**Danio rerio eif4g2a (Eukaryotic translation initiation factor 4 gamma 2)**

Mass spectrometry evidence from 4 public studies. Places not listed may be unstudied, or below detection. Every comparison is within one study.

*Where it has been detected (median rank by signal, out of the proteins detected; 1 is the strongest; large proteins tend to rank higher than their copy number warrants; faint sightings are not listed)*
* PAC2 cells [rank 1200 of 6400 (1 study)]
* larva [rank 2900 of 6000 (1 study)]
* larval trunk [rank 2900 of 5700 (1 study)]
* liver [rank 3200 of 5200 (1 study)]

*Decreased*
* day 14 (stationary phase) vs day 8 (exponential phase), in zebrafish PAC2 embryonic cell line cultured cells: 1.7× (n=4)
* day 28 (late stationary phase) vs day 4 (early exponential phase), in zebrafish PAC2 embryonic cell line cultured cells: 1.9× (n=3)
* day 18 (early stationary phase) vs day 7 (mid-exponential phase), in zebrafish PAC2 embryonic cell line cultured cells: 1.6× (n=3)